**Homo sapiens STX11 Syntaxin-11**

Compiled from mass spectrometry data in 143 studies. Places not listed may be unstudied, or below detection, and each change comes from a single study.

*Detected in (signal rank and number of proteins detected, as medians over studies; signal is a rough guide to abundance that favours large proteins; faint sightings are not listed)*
blood platelets — #200 of 2600 (4 studies, 150 to 320)
platelets — #270 of 3100 (7 studies, 100 to 590)
peripheral blood mononuclear cells — #1100 of 6300 (3 studies, 780 to 1300)
bronchoalveolar lavage fluid — #950 of 4600 (1 study)
neutrophils — #930 of 2900 (5 studies, 580 to 1600)
HEL cells — #1300 of 5500 (1 study)
monocytes (Homo sapiens with Zika virus) — #1000 of 2800 (1 study)
monocytes — #1100 of 2900 (4 studies, 930 to 1200)
intermediate monocytes — #1300 of 4100 (1 study)
skin-derived mast cells — #1300 of 4100 (1 study)
circulating osteoprogenitor cells — #1100 of 2900 (1 study)
saliva (microbial community with Homo sapiens) — #810 of 1400 (1 study)
blood — #1300 of 3400 (1 study)
macrophages — #1300 of 3600 (2 studies, 1100 to 1500)
thrombus — #960 of 1800 (2 studies, 580 to 1300)
CD4+ CAR-T cells — #1700 of 5100 (1 study)
soleus muscle — #1900 of 5800 (1 study)
blood neutrophils — #1600 of 4000 (7 studies, 1100 to 2200)
monocyte-derived macrophages — #1700 of 4300 (7 studies, 580 to 3000)
subcutaneous adipose tissue — #1800 of 4800 (2 studies, 1200 to 2400)
CD8+ CAR-T cells — #2100 of 6400 (1 study)
monocyte-derived mature dendritic cells (Homo sapiens with Human alphaherpesvirus 2) — #1700 of 3900 (1 study)
HMy2.C1R cells — #2400 of 7700 (1 study)
microglia — #2400 of 7200 (1 study)
monocyte-derived mature dendritic cells (Homo sapiens with Human alphaherpesvirus 1) — #1800 of 3900 (1 study)
pleura — #2100 of 5500 (1 study)
pelvis bone marrow — #2100 of 5500 (1 study)
occipital artery — #1900 of 4200 (1 study)
vertebra bone marrow — #2200 of 5400 (1 study)
skin mast cells — #1700 of 2900 (1 study)
monocyte-derived mature dendritic cells — #1900 of 3900 (1 study)
mature monocyte-derived dendritic cells — #1900 of 3800 (1 study)
mature monocyte-derived dendritic cells (Homo sapiens with human herpesvirus 2) — #2000 of 3800 (1 study)
22Rv1 cells — #2800 of 7300 (1 study)
adipose tissue mast cells — #1800 of 3000 (1 study)
placental villi (Homo sapiens with Zika virus) — #1800 of 3200 (1 study)
T cells — #2200 of 4400 (3 studies, 2000 to 2900)
sputum — #1700 of 2600 (1 study)
placental villi — #1900 of 3200 (1 study)
lung tumor — #2700 of 6800 (2 studies, 1300 to 4200)
tonsil — #2400 of 5000 (1 study)
skull bone marrow — #2300 of 4300 (1 study)
iPSC-derived macrophages — #2400 of 4500 (4 studies, 2100 to 4600)
lung — #3000 of 7300 (4 studies, 2200 to 3700)
peripheral blood leukemia cells — #2700 of 5600 (2 studies, 2600 to 2700)
iPSC-derived microglia — #3000 of 6700 (2 studies, 2000 to 4000)
thoracic aorta — #3100 of 6800 (1 study)
RCC4 cells — #3000 of 6300 (1 study)
NCI-H929 cells — #3500 of 8500 (1 study)
peripheral blood AML blasts — #2900 of 5500 (1 study)
head and neck squamous cell carcinoma tumor — #3800 of 9200 (1 study)
synovial membrane — #3400 of 7000 (1 study)
AML cells — #3200 of 5800 (2 studies, 2700 to 3700)
pelvis — #3200 of 5400 (1 study)
CD4+ T cells — #3800 of 7700 (2 studies, 3000 to 4600)
AML blasts — #3300 of 5800 (2 studies, 2400 to 4100)
breast — #3100 of 5000 (2 studies, 1700 to 4400)
dermal microvascular endothelial cells — #3600 of 6500 (1 study)
adrenal gland — #3700 of 6300 (1 study)
melanoma — #4100 of 7300 (1 study)
CD4+CCR6- T cells — #3400 of 5000 (1 study)
THP-1 macrophages — #3600 of 5500 (2 studies, 3400 to 3800)
vertebra — #3700 of 5700 (1 study)
JJN-3 cells — #4800 of 8400 (1 study)
pancreatic tumor — #4800 of 7600 (1 study)
endothelial colony forming cells — #5200 of 8300 (1 study)
mobilized peripheral blood CD34+ cells — #5200 of 8300 (1 study)
lymphoma cell lines — #5600 of 9100 (1 study)
valve interstitial cells — #5100 of 7600 (1 study)
SK-MEL-28 cells — #6900 of 11000 (1 study)
D283 Med cells — #6600 of 9600 (1 study)

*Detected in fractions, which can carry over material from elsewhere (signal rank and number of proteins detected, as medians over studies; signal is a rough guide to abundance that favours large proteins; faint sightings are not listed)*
platelets, extracellular vesicles — #150 of 810 (1 study)
blood plasma, extracellular vesicles — #290 of 2500 (3 studies, 260 to 320)
platelets, secretome — #320 of 1900 (1 study)
ascites, extracellular vesicles — #790 of 2900 (1 study)
plasma cells, cell surface — #1000 of 3500 (1 study)

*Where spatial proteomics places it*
plasma membrane — SGBS adipocytes

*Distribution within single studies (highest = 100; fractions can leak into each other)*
HCC1143 cells 100, HCC38 cells 58, SUM149PT cells 49, MDA-MB-157 cells 41, down to T47D cells 20
Kupffer cells 100
COG-LL-356h cells 100, CCRF-SB cells 94, TALL-104 cells 77, CCRF-HSB-2 cells 30, down to 380 cells 2

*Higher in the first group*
ITM2B knockdown vs control, in migrasomes purified from human 786-O renal carcinoma cells: 1.8× (n=3)
term vs second trimester gestation, in extracellular vesicles isolated from human amniotic fluid: 7.5× (n=6)
EBV infection (2 days) vs uninfected, in primary B cells isolated from human peripheral blood and cultured: 1.7× (n=3)
EBV infection (4 days) vs uninfected, in primary B cells isolated from human peripheral blood and cultured: 1.6× (n=3)
EBV infection (7 days) vs uninfected, in primary B cells isolated from human peripheral blood and cultured: 1.6× (n=3)
EBV infection (14 days) vs uninfected, in primary B cells isolated from human peripheral blood and cultured: 1.9× (n=3)
EBV infection (28 days) vs uninfected, in primary B cells isolated from human peripheral blood and cultured: 2.3× (n=3)
IFNα2a vs untreated, in cell surface-enriched proteins from primary human CD14+ monocytes cultured overnight: 1.4× (n=5)
STM METTL3 inhibitor vs DMSO, in cultured human cells: 2.6× (n=4)
gefitinib-resistant HCC827/GR vs parental HCC827, in human HCC827 lung adenocarcinoma cells: quantified only in GR resistant (n=3)
day 17 of differentiation vs day 0, in human induced pluripotent stem cells differentiated into keratinocytes in culture: quantified only in Day 17 (n=5)
passage 0 vs day 17 of differentiation, in human induced pluripotent stem cells differentiated into keratinocytes in culture: 1.9× (n=5)
IFNγ plus LPS (48 h) vs untreated, in macrophages differentiated from human induced pluripotent stem cells: 3.9× (n=3)
IFNγ plus LPS vs IL-4 (48 h), in macrophages differentiated from human induced pluripotent stem cells: 4.2× (n=3)
lymphocyte-rich hepatocellular carcinoma vs adjacent normal tissue, in formalin-fixed paraffin-embedded liver tissue from patients with hepatocellular carcinoma: 1.6× (n=13)
M1 macrophages vs monocytes, in monocyte-derived myeloid cells from healthy human blood donors vs monocytes from healthy human blood donors: 2× (n=3)
palbociclib (7 days) vs DMSO, in serum-containing medium, in human MDA-MB-231 breast cancer cells: 1.7× (n=2)
palbociclib (7 days) vs DMSO, serum-free medium for the last 24 h, in human MDA-MB-231 breast cancer cells: 1.4× (n=3)
crenolanib plus HPI-1 combination vs DMSO control, in human MOLM-14 acute myeloid leukemia cells: 1.5× (n=3)
M1 polarization (LPS + IFN-gamma) vs M2 polarization (IL-4 + IL-13), in in vitro polarized macrophages derived from blood monocytes of healthy donors: 3.7× (n=3)
IFN-γ (24 h) vs no IFN-γ, both with negative control siRNA, in human NCI-H1944 lung adenocarcinoma cells: 1.5× (n=3)
IFN-γ (48 h) vs no IFN-γ, both with negative control siRNA, in human NCI-H1944 lung adenocarcinoma cells: 1.9× (n=3)
IFN-γ (24 h) vs no IFN-γ, both with PTP4A1 siRNA, in human NCI-H1944 lung adenocarcinoma cells: 1.5× (n=3)
IFN-γ (48 h) vs no IFN-γ, both with PTP4A1 siRNA, in human NCI-H1944 lung adenocarcinoma cells: 1.9× (n=3)
doxycycline-induced CDS2 knockout vs DMSO vehicle, in human OMM2.5 uveal melanoma cells expressing Cas9 with a doxycycline-inducible CDS2 sgRNA: 1.9× (n=3)
CTCF degradation by IAA (24 h) vs untreated, in human SEM B-cell acute lymphoblastic leukemia cells carrying an auxin-inducible degron on CTCF: 1.3× (n=3)
CTCF degradation by IAA (48 h) vs untreated, in human SEM B-cell acute lymphoblastic leukemia cells carrying an auxin-inducible degron on CTCF: 1.5× (n=3)
rosiglitazone vs DMSO (4 days), in in vitro differentiated human SGBS adipocytes: 2.7× (n=4)
10 µM TBBPS vs DMSO (4 days), in in vitro differentiated human SGBS adipocytes: 2.9× (n=4)
rosiglitazone vs DMSO (8 days), in in vitro differentiated human SGBS adipocytes: 4.9× (n=3)
10 µM TBBPS vs DMSO (8 days), in in vitro differentiated human SGBS adipocytes: 4.4× (n=4)
10 µM TCBPS vs DMSO (8 days), in in vitro differentiated human SGBS adipocytes: 3.4× (n=4)
2 days after wounding vs 1 day after wounding, in full-thickness skin biopsies from leg wounds of healthy older adults: 2.5× (n=14)
7 days after wounding vs 1 day after wounding, in full-thickness skin biopsies from leg wounds of healthy older adults: 1.4× (n=14)
periprosthetic joint infection vs non-infectious arthroplasty failure, in sonicate fluid from arthroplasty components removed at revision surgery from people: 2.2× (n=24)
MVA infection (12 h) vs mock-infected (12 h), in PMA-differentiated human THP-1 macrophages: 2.5× (n=2)
MVA infection with cytosine arabinoside (12 h) vs mock-infected (12 h), in PMA-differentiated human THP-1 macrophages: 2.5× (n=2)
heat-inactivated MVA (12 h) vs mock-infected (12 h), in PMA-differentiated human THP-1 macrophages: 2.4× (n=2)
M1-like polarization (IFN-gamma + LPS) vs M0 macrophages, in PMA-differentiated human THP-1 macrophages: 2.5× (n=3)
reconditioning with whole blood vs decellularized, in tissue-engineered human veins: 5.1× (n=15)

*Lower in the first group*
7 days storage vs immediate processing, citrate tube, in large extracellular vesicles isolated from blood plasma of healthy adults: 4.4× (n=3)
triple-negative breast tumor vs matched adjacent non-tumor tissue, in surgically resected breast tissue from patients with triple-negative breast cancer: 3.8× (n=9)
lung tumor vs normal tumor-adjacent tissue, in lung tissue of non-small cell lung cancer patients: 3.1× (n=25)
100 nM crenolanib vs DMSO control, in extracellular vesicles secreted by human MOLM-14 acute myeloid leukemia cells: 1.6× (n=3)
10 nM crenolanib plus 50 nM HPI-1 vs DMSO control, in extracellular vesicles secreted by human MOLM-14 acute myeloid leukemia cells: 1.6× (n=3)
M2a (M-CSF, then IL-4 and IL-13) vs M1 (GM-CSF, then LPS and IFN-γ), in primary human monocyte-derived macrophages differentiated in vitro from blood CD14+ monocytes: 10× (n=4)
M2c (M-CSF, then IL-10) vs M1 (GM-CSF, then LPS and IFN-γ), in primary human monocyte-derived macrophages differentiated in vitro from blood CD14+ monocytes: 24× (n=4)
postoperative leakage vs no leakage, day 3 after surgery, in postoperative abdominal drain fluid from patients after pancreatic surgery: 1.9× (n=14)

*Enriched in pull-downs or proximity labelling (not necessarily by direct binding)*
galectin-9 IP vs isotype IgG IP, in anti-galectin-9 immunoprecipitates from human monocyte-derived dendritic cells vs anti-IgG isotype control immunoprecipitates from human monocyte-derived dendritic cells: 6.4× (n=3)

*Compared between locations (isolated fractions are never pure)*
immune-enriched vs tumor-enriched cellular neighborhood, in archival FFPE triple-negative breast cancer tissue, laser-microdissected cellular neighborhoods: 6.3× higher (n=4)
membrane/organelle fraction vs cytosol, resting cells, in Homo sapiens CD4+ T cells: 3.6× higher (n=3)
100,000 g pellet vs 10,000 g pellet, in extracellular vesicles from conditioned medium of human Jurkat cells: 2× higher (n=3)
low-density vs normal-density neutrophils, both after surgery, in Homo sapiens: 6.9× lower (n=4)
monocytes vs CD8+ T cells, in Homo sapiens: quantified only in Monocytes (n=4)
whole adipose tissue vs stromal vascular fraction, in Homo sapiens: 1.9× higher (n=7)

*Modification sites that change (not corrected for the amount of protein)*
K260 ubiquitylation (GlyGly on lysine) (O75558): atrial fibrillation vs sinus rhythm, in left atrial appendage tissue of patients undergoing cardiac valve surgery: 2.8× higher (n=3)